**COPS8 COP9 signalosome complex subunit 8 in Homo sapiens (entries 1 to 267 of 802)**

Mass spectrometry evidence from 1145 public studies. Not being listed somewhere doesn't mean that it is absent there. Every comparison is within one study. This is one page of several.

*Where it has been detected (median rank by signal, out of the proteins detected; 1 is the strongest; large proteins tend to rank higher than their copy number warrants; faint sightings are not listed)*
* 2-cell embryo: rank 390 of 6100 (1 study)
* germinal vesicle oocytes: rank 430 of 6000 (1 study)
* brain organoids (Homo sapiens with Oropouche virus): rank 500 of 5200 (1 study)
* colon cancer cells: rank 600 of 6100 (1 study)
* prostate cancer organoids: rank 670 of 7100 (1 study)
* blastocyst: rank 680 of 5800 (1 study)
* MDA-MB-415 cells: rank 610 of 4000 (1 study)
* jejunal enteroids: rank 800 of 6700 (1 study)
* blood: rank 600 of 3400 (1 study)
* IMR-90 cells: rank 900 of 7500 (1 study)
* melanoma tumor: rank 550 of 2700 (1 study)
* iPSC-derived dopaminergic neurons: rank 1100 of 8800 (1 study)
* HGEK-16 gingival keratinocytes (Homo sapiens with Aggregatibacter aphrophilus with Aggregatibacter actinomycetemcomitans): rank 660 of 3300 (1 study)
* HEK293A cells: rank 800 of 4400 (1 study)
* HPAC cells: rank 950 of 6100 (1 study)
* hESC-derived organoids: rank 1000 of 7200 (1 study)
* SK-N-BE(2)-C cells: rank 850 of 4700 (1 study)
* OPM-2 cells: rank 1100 of 8100 (1 study)
* HGEK-16 gingival keratinocytes (Homo sapiens with Aggregatibacter aphrophilus): rank 720 of 3300 (1 study)
* HGEK-16 gingival keratinocytes: rank 700 of 3100 (1 study)
* lymphoma cell lines: rank 1300 of 9100 (1 study)
* HGEK-16 gingival keratinocytes (Homo sapiens with Aggregatibacter actinomycetemcomitans): rank 780 of 3300 (1 study)
* SK-MEL-239 cells: rank 920 of 4700 (1 study)
* jejunal mucosa: rank 1100 of 6400 (1 study)
* iPSC-derived midbrain dopaminergic neurons: rank 1100 of 6800 (2 studies, 950 to 1300)
* HCT-15 cells: rank 1100 of 5900 (2 studies, 780 to 1400)
* endothelial colony forming cells: rank 1300 of 8300 (1 study)
* AC16 cells (Homo sapiens with Severe acute respiratory syndrome coronavirus 2): rank 950 of 4400 (1 study)
* red blood cells: rank 400 of 760 (5 studies, 250 to 530)
* SK-MEL-147 cells: rank 1300 of 8000 (1 study)
* cholangiocytes: rank 1300 of 7500 (1 study)
* cultured adipocytes: rank 1200 of 6000 (1 study)
* HMC3 cells: rank 1400 of 8100 (2 studies, 840 to 1900)
* teratoma: rank 880 of 3400 (1 study)
* type 2 skeletal muscle fibers: rank 670 of 1900 (1 study)
* brainstem organoids: rank 850 of 3000 (1 study)
* ChiPS4 cells: rank 970 of 3900 (1 study)
* SaOS-2 cells: rank 1200 of 5400 (2 studies, 670 to 1600)
* hTERT RPE-1 cells: rank 1300 of 7100 (3 studies, 1300 to 2300)
* Merkel cell carcinoma xenograft tumor (Homo sapiens with Mus musculus): rank 1600 of 11000 (1 study)
* HMEC-1 cells: rank 920 of 3300 (1 study)
* double-positive cells: rank 1200 of 5800 (1 study)
* neurons: rank 1200 of 5800 (1 study)
* BT40 cells: rank 1100 of 4600 (1 study)
* SK-MEL-2 cells: rank 1300 of 6600 (1 study)
* A2780 cells: rank 1300 of 6100 (4 studies, 700 to 2100)
* articular chondrocytes: rank 1400 of 7200 (1 study)
* type 1 skeletal muscle fibers: rank 710 of 1900 (1 study)
* T24 cells: rank 1200 of 5700 (3 studies, 310 to 3600)
* LP-1 cells: rank 1500 of 8100 (1 study)
* OVCAR-8 cells: rank 1300 of 6000 (3 studies, 1100 to 2500)
* HEK293 Flp-In cells: rank 1500 of 8400 (1 study)
* motor cortex: rank 920 of 3000 (1 study)
* U251 cells: rank 1200 of 5400 (3 studies, 1100 to 1500)
* LGG275 astrocytoma cells: rank 1200 of 5300 (1 study)
* LPS141 cells: rank 1400 of 6600 (1 study)
* neural progenitor cells: rank 1300 of 5700 (5 studies, 860 to 1500)
* iPSC-derived midbrain progenitor cells: rank 1400 of 6700 (1 study)
* lung microvascular endothelial cells: rank 1100 of 4600 (1 study)
* subcutaneous adipose tissue: rank 1200 of 4800 (2 studies, 940 to 1400)
* telencephalic organoids: rank 1300 of 5900 (1 study)
* Huh7 xenograft tumor (Homo sapiens with Mus musculus): rank 1100 of 4400 (1 study)
* H292 cells: rank 690 of 1700 (1 study)
* astrocytes: rank 1100 of 4000 (3 studies, 950 to 3400)
* BLM cells: rank 1500 of 7700 (1 study)
* 22Rv1 cells: rank 1200 of 5100 (9 studies, middle half 1100 to 2100)
* SUP-T1 cells: rank 900 of 2700 (2 studies, 650 to 1100)
* LNCaP cells: rank 1300 of 6000 (7 studies, 1100 to 3500)
* hepatic progenitor cells: rank 1000 of 3400 (1 study)
* AC16 cells: rank 1400 of 6500 (2 studies, 1400 to 1500)
* HEK293T cells: rank 1300 of 5300 (43 studies, middle half 1100 to 2000)
* Flp-In 293 cells: rank 1600 of 7700 (1 study)
* HL-60 cells: rank 1300 of 5400 (5 studies, 670 to 3400)
* T-REx-293 cells: rank 1500 of 7100 (2 studies, 1200 to 1800)
* Huh7 cells (Homo sapiens with Zika virus): rank 770 of 1800 (1 study)
* prostate cancer cells: rank 1700 of 8400 (2 studies, 1500 to 1800)
* iPSC-derived cardiomyocyte differentiation culture: rank 1200 of 4400 (1 study)
* thrombus: rank 870 of 2300 (1 study)
* SNU-387 cells: rank 1400 of 6300 (2 studies, 890 to 2000)
* Jurkat cells: rank 1400 of 6300 (16 studies, middle half 1200 to 1900)
* brain microvascular endothelial cells: rank 1300 of 4900 (5 studies, 1200 to 1600)
* H1299 cells: rank 1600 of 7300 (3 studies, 1200 to 1600)
* mature monocyte-derived dendritic cells (Homo sapiens with human herpesvirus 2): rank 1100 of 3800 (1 study)
* medulloblastoma: rank 1600 of 7700 (2 studies, 1600 to 1700)
* LUHMES cells: rank 1300 of 4700 (2 studies, 1100 to 1500)
* RD cells: rank 1600 of 7700 (2 studies, 880 to 2400)
* MUTZ-3 cells: rank 1200 of 4200 (1 study)
* medulloblastoma tumor: rank 1700 of 8300 (1 study)
* umbilical vein endothelial cells: rank 1400 of 5600 (4 studies, 1300 to 2100)
* neural retina: rank 530 of 810 (1 study)
* CD8+ CAR-T cells: rank 1500 of 6400 (1 study)
* cerebral organoids: rank 1500 of 6500 (6 studies, 1300 to 1800)
* RT-112 cells: rank 950 of 2600 (2 studies, 230 to 1700)
* neural stem cells: rank 1700 of 8400 (2 studies, 1600 to 1900)
* NCI-H1975 cells: rank 1700 of 7900 (1 study)
* MV4-11 cells: rank 1500 of 6300 (6 studies, 670 to 3000)
* 1321N1 cells: rank 2000 of 11000 (1 study)
* CD4+ T cells: rank 1700 of 7700 (3 studies, 1300 to 2700)
* MO3.13 cells: rank 1100 of 3200 (1 study)
* urinary bladder: rank 1300 of 4600 (1 study)
* microglia: rank 1600 of 7200 (1 study)
* A1847 cells: rank 1300 of 4400 (1 study)
* skin organoid epidermis: rank 1600 of 7100 (1 study)
* bone marrow mesenchymal stromal cells: rank 1400 of 4800 (2 studies, 1300 to 1400)
* SK-N-SH cells (Homo sapiens with Severe acute respiratory syndrome coronavirus 2): rank 1300 of 4600 (1 study)
* HEK293T cells (Homo sapiens with Human immunodeficiency virus 1): rank 580 of 890 (1 study)
* substantia nigra: rank 1400 of 5000 (2 studies, 1100 to 1600)
* soleus muscle: rank 1500 of 5800 (1 study)
* iPSC-derived macrophages: rank 1400 of 5300 (3 studies, 980 to 3100)
* iPSC-derived cardiomyocytes: rank 1500 of 6000 (7 studies, 780 to 3700)
* SU-DIPGXIII cells: rank 1000 of 2600 (1 study)
* skeletal muscle myotubes: rank 1200 of 3400 (2 studies, 680 to 1600)
* midbrain organoids: rank 980 of 2500 (1 study)
* Ramos cells: rank 1300 of 4500 (5 studies, 1200 to 1600)
* induced pluripotent stem cells: rank 1700 of 7500 (16 studies, middle half 1400 to 2100)
* synovial fibroblasts: rank 1300 of 4100 (2 studies, 1200 to 1300)
* SCC61 cells: rank 1100 of 3300 (1 study)
* A431 cells: rank 1800 of 7900 (3 studies, 970 to 2000)
* QBI-293 cells: rank 1700 of 7000 (1 study)
* HAP1 cells: rank 1700 of 7000 (11 studies, middle half 1200 to 2100)
* aortic endothelial cells: rank 1900 of 8600 (1 study)
* H441 cells: rank 1800 of 7700 (2 studies)
* reticulocytes: rank 690 of 1200 (1 study)
* frontal lobe: rank 1100 of 3000 (1 study)
* Huh7 cells: rank 1700 of 7200 (11 studies, middle half 1300 to 2600)
* RERF-LC-KJ cells: rank 1200 of 3300 (1 study)
* SNU-475 cells: rank 650 of 1000 (1 study)
* kidney endothelial cells: rank 1900 of 8500 (1 study)
* 786-O cells: rank 820 of 1600 (1 study)
* meningioma: rank 940 of 2100 (1 study)
* lung endothelial cells: rank 1900 of 8500 (1 study)
* endometrium: rank 1300 of 4000 (1 study)
* NCI-H1650 cells: rank 1200 of 3300 (1 study)
* frontal cortex: rank 1300 of 3900 (4 studies, 760 to 1800)
* cardiac organoids: rank 1500 of 5200 (2 studies, 1400 to 1600)
* trophectoderm stem cells: rank 1100 of 3000 (1 study)
* neuroblastoma cells: rank 1100 of 2700 (2 studies, 960 to 1200)
* HMy2.C1R cells: rank 1800 of 7700 (1 study)
* SQ20B cells: rank 1200 of 3200 (1 study)
* jejunal enterocytes: rank 1600 of 6200 (1 study)
* dental pulp stem cells: rank 1400 of 4400 (1 study)
* A549-ACE2 cells (Homo sapiens with Severe acute respiratory syndrome coronavirus 2): rank 1500 of 5400 (2 studies, 1500 to 1600)
* ovarian tumor: rank 1800 of 7300 (3 studies, 1600 to 2500)
* brain endothelial cells: rank 1900 of 8500 (1 study)
* WPMY-1 cells: rank 1200 of 3100 (1 study)
* meibomian gland carcinoma cells: rank 1300 of 3800 (1 study)
* HepaRG cells: rank 1000 of 2400 (1 study)
* neuroepithelial stem cells: rank 1200 of 3200 (1 study)
* SK-N-BE(2) cells: rank 1700 of 6600 (2 studies, 890 to 2500)
* cortical neurons: rank 990 of 2200 (1 study)
* melanoma: rank 1800 of 7300 (3 studies, 990 to 4300)
* A549-ACE2 cells: rank 1600 of 5400 (2 studies, 1500 to 1600)
* MM.1S cells: rank 1600 of 5600 (8 studies, middle half 1200 to 3100)
* SW480 cells: rank 1700 of 6500 (9 studies, middle half 1500 to 2800)
* glioblastoma cells: rank 1500 of 5000 (6 studies, 760 to 4800)
* air-liquid interface bronchial epithelial cultures (Homo sapiens with Rhinovirus C): rank 940 of 1900 (1 study)
* RPE1 cells: rank 1500 of 4600 (3 studies, 920 to 2700)
* lentoid bodies: rank 2000 of 8700 (1 study)
* skeletal muscle: rank 1100 of 2400 (13 studies, middle half 970 to 1300)
* cardiac endothelial cells: rank 2000 of 8400 (1 study)
* aortic smooth muscle cells: rank 1600 of 5300 (1 study)
* exocrine pancreas: rank 1700 of 5800 (2 studies, 1100 to 2200)
* Panc 10.05 cells: rank 1600 of 5500 (1 study)
* liver endothelial cells: rank 2000 of 8400 (1 study)
* Expi293F cells: rank 1300 of 3400 (1 study)
* prostate tumor orthograft (Homo sapiens with Mus musculus): rank 1200 of 3000 (1 study)
* Panc-1 cells: rank 1800 of 6600 (5 studies, 1500 to 2400)
* EA.hy926 cells: rank 1900 of 7900 (2 studies, 1600 to 2300)
* epithelial cells: rank 1200 of 2900 (1 study)
* BE(2)-C cells: rank 1600 of 5400 (2 studies, 1300 to 1900)
* HT-29 cells: rank 1900 of 7500 (5 studies, 1400 to 2000)
* breast tumor: rank 1500 of 4900 (3 studies, 900 to 1800)
* H460 cells: rank 1800 of 6500 (1 study)
* myotubes: rank 1100 of 2500 (3 studies, 900 to 1500)
* fibroblasts: rank 1800 of 6800 (5 studies, 910 to 3500)
* PC-3 cells: rank 1800 of 6400 (9 studies, middle half 1400 to 2200)
* heart left ventricle: rank 1600 of 5500 (3 studies, 1500 to 2300)
* A549-ACE2 cells (Homo sapiens with Severe acute respiratory syndrome-related coronavirus): rank 1700 of 5700 (1 study)
* SeAx cells: rank 1300 of 3500 (1 study)
* coronary artery endothelial cells: rank 1500 of 4700 (3 studies, 990 to 2000)
* BeWo b30 cells: rank 1400 of 4000 (1 study)
* pluripotent stem cells: rank 1700 of 5600 (1 study)
* glioblastoma tumor: rank 1200 of 3100 (1 study)
* macrophages: rank 1400 of 3900 (1 study)
* MIA PaCa-2 cells: rank 1700 of 6100 (9 studies, middle half 1600 to 2600)
* pancreatic stellate cells: rank 1400 of 4200 (1 study)
* cartilage chondrocytes: rank 1200 of 3100 (1 study)
* induced neurons: rank 1700 of 5900 (5 studies, 960 to 2400)
* blood outgrowth endothelial cells: rank 2000 of 8300 (1 study)
* choroid plexus organoids: rank 1800 of 6300 (1 study)
* Huh7 cells (Homo sapiens with Poliovirus): rank 950 of 1800 (1 study)
* iPSC-derived neurons: rank 1800 of 6800 (6 studies, 1600 to 2600)
* interventricular septum: rank 1700 of 5400 (1 study)
* U2OS cells: rank 1600 of 5200 (18 studies, middle half 1300 to 2200)
* OCI-AML3 cells: rank 1500 of 4300 (3 studies, 1200 to 2500)
* intestine: rank 1100 of 2600 (1 study)
* Huh7 cells (Homo sapiens with Dengue virus): rank 970 of 1800 (1 study)
* EBC-1 cells: rank 1600 of 5000 (2 studies, 1100 to 2100)
* HUVEC-CS cells: rank 1800 of 5900 (1 study)
* RPMI-8226 cells: rank 1800 of 6200 (2 studies, 1100 to 2500)
* SK-MEL-28 cells: rank 1900 of 7000 (2 studies, 1300 to 2500)
* HFF-1 cells: rank 1700 of 5400 (3 studies, 1300 to 2300)
* NT2-D1 cells: rank 1600 of 4800 (1 study)
* VCaP cells: rank 1800 of 6300 (2 studies, 1700 to 1900)
* bone marrow stromal stem cells: rank 1400 of 3700 (1 study)
* kidney organoids: rank 1400 of 3800 (2 studies, 1100 to 1800)
* A375R cells: rank 1700 of 5600 (1 study)
* EGI-1 cells: rank 1800 of 5800 (1 study)
* T-ALL cells: rank 2000 of 7500 (1 study)
* A549 cells (Homo sapiens with Influenza B virus): rank 1700 of 5300 (1 study)
* middle temporal gyrus: rank 1300 of 3200 (1 study)
* leukemic stem/progenitor cells: rank 2100 of 7800 (1 study)
* ERα-CALUX cells: rank 1600 of 4700 (1 study)
* HT-1080 cells: rank 1700 of 5000 (5 studies, 720 to 2300)
* paraganglioma: rank 1400 of 3500 (1 study)
* cultured cancer cells: rank 2100 of 8300 (1 study)
* patient-derived glioblastoma cells: rank 1500 of 4100 (1 study)
* MOLM-13 cells: rank 1800 of 5800 (3 studies, 670 to 3500)
* dermal fibroblasts: rank 1700 of 5300 (10 studies, middle half 1500 to 1900)
* 143B cells: rank 1600 of 4500 (1 study)
* coronary artery smooth muscle cells: rank 1400 of 3600 (2 studies, 1300 to 1500)
* mobilized peripheral blood CD34+ cells: rank 2100 of 8300 (1 study)
* iPSC-derived myoblasts: rank 1800 of 5700 (1 study)
* prefrontal cortex: rank 950 of 1600 (3 studies, 750 to 2900)
* SKOV3-IP1 cells: rank 1900 of 6300 (1 study)
* A549 cells: rank 1900 of 6400 (25 studies, middle half 1600 to 3400)
* HaCaT cells: rank 1900 of 6600 (5 studies, 1100 to 3400)
* sensorimotor cortex: rank 1300 of 3200 (1 study)
* Huh1 cells: rank 1800 of 5900 (2 studies, 1300 to 2400)
* cancer cell lines: rank 2000 of 6900 (2 studies, 1200 to 2700)
* SET-2 cells: rank 1800 of 5900 (1 study)
* glioma stem cells: rank 2000 of 7000 (3 studies, 1700 to 2500)
* BJ fibroblasts: rank 1200 of 2500 (1 study)
* DKFZ-BT40 cells: rank 1800 of 5600 (1 study)
* H4 neuroglioma cells: rank 1400 of 3500 (1 study)
* intestinal epithelial cell monolayers: rank 1800 of 5500 (1 study)
* CHLA-266 cells: rank 1300 of 2700 (1 study)
* HEK293 cells: rank 1900 of 6000 (45 studies, middle half 1400 to 2400)
* epidermis of skin equivalent: rank 1500 of 3700 (1 study)
* left ventricle: rank 1700 of 5000 (5 studies, 1500 to 2400)
* HEL cells: rank 1800 of 5500 (1 study)
* H226 cells: rank 1400 of 3100 (1 study)
* glioblastoma primary cells: rank 1400 of 3200 (1 study)
* cancer-associated fibroblasts: rank 2000 of 6700 (2 studies, 1700 to 2200)
* HCC1937 cells: rank 1500 of 4100 (1 study)
* HUVEC: rank 1900 of 6300 (6 studies, 1100 to 2500)
* AMO-1 cells: rank 1500 of 3900 (2 studies, 1400 to 1600)
* myocardium: rank 1900 of 6000 (1 study)
* BEAS-2B cells: rank 1700 of 5100 (2 studies, 600 to 2900)
* cardiac microtissues: rank 1300 of 2800 (1 study)
* meninges: rank 1200 of 2400 (1 study)
* iPSC-derived neural stem cells: rank 950 of 1500 (1 study)
* pheochromocytoma cells: rank 1500 of 3600 (1 study)
* MCF-7 cells: rank 1700 of 4700 (29 studies, middle half 1300 to 2400)
* SH-SY5Y cells: rank 2100 of 7100 (12 studies, middle half 1600 to 2600)
* head and neck squamous cell carcinoma tumor: rank 2400 of 9200 (1 study)
* BT-474 cells: rank 1900 of 5800 (4 studies, 1500 to 2800)
* HBEC3-KT cells: rank 1700 of 4600 (1 study)
* tonsil: rank 1800 of 5000 (1 study)
* ABC-1 cells: rank 1400 of 3300 (1 study)
* BT12 cells: rank 1200 of 2400 (1 study)
* organotypic epidermis: rank 2000 of 6700 (1 study)
* MKL-1 cells (Homo sapiens with Merkel cell polyomavirus): rank 1600 of 3900 (1 study)
* lung tumor: rank 1900 of 5700 (4 studies, 1400 to 3300)
* PSN1 cells: rank 2400 of 8900 (1 study)
* high-grade glioma: rank 1700 of 4600 (1 study)
* left atrium: rank 1800 of 5300 (1 study)